**HS2ST1 Heparan sulfate 2-O-sulfotransferase 1, Gallus gallus**

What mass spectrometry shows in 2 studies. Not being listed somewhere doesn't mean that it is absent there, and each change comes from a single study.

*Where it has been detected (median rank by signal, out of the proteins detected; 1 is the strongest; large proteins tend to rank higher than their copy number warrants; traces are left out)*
- brain	rank 3600 of 6300 (1 study)

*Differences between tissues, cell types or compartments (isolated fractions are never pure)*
- Gallus gallus embryo cells; migrasomes (collagen) vs cell body: 4x higher (n=3)
- Gallus gallus embryo cells; migrasomes (trypsin) vs cell body: 2.8x higher (n=2)